== SEC11 (Signal peptidase complex catalytic subunit SEC11) in Saccharomyces cerevisiae [P15367] ==

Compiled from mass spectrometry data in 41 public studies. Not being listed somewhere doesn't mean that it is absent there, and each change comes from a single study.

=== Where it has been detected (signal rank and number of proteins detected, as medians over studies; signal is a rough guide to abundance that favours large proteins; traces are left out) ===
• cultured cells — #1900 of 3800 (32 studies, middle half 1500 to 2300)

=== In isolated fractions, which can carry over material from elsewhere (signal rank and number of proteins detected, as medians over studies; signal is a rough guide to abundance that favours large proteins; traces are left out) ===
• cultured cells, ER membranes, Elo3 immunoisolation — #350 of 2100 (1 study)
• cultured cells, ER membranes, Rtn1 immunoisolation — #460 of 2300 (1 study)
• cultured cells, vacuolar membrane — #640 of 2600 (1 study)
• cultured cells, mitochondria — #770 of 3000 (3 studies, 580 to 920)
• cultured cells, 6,000 g pellet — #1000 of 4000 (1 study)

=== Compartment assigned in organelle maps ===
• endoplasmic reticulum — yeast cells

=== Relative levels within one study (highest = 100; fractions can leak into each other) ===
• fractions of cultured cells: ER membranes, Rtn1 immunoisolation 100, carbonate-washed membranes 22, crude membranes 8, whole 4
• fractions of cultured cells: 6,000 g pellet 100, 3,000 g pellet 86, 1,000 g pellet 81, 12,000 g pellet 47, down to 24,000 g pellet 14

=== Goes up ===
• whole-cell homogenate of Saccharomyces cerevisiae (strain SSY122) cells grown in SCD medium; 2 ug/ml tunicamycin (3 h) vs untreated: 1.5x (n=3)
• whole cells of Saccharomyces cerevisiae strain BY4741; oleate vs glucose as carbon source: 1.8x (n=4)

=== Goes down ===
• Saccharomyces cerevisiae chemostat cultures at dilution rate 0.2 per hour; nitrogen limitation (C/N 50) vs carbon limitation: 1.4x (n=2)
• Saccharomyces cerevisiae cells; 42 °C for 60 min vs 25 °C, Hsf1-depleted Msn2/4-deleted cells: 2.1x (n=3)
• clarified lysate of Saccharomyces cerevisiae BY4742 cells from log-phase culture; desiccated and rehydrated soluble fraction vs total lysate: 8x (n=3)

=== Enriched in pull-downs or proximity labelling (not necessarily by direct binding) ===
• anti-ALFA pull-downs from Saccharomyces cerevisiae cells; ALFA-tagged Lcb1 pull-down vs untagged control pull-down: 2.9x (n=3)

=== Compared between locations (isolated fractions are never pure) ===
• Saccharomyces cerevisiae cells expressing Elo3 bait grown in SCD complete medium; Elo3-isolated ER membranes vs whole cell lysate: 17x higher (n=3)
• Saccharomyces cerevisiae cells expressing Rtn1 bait grown in SCD complete medium; Rtn1-isolated ER membranes vs whole cell lysate: 12x higher (n=3)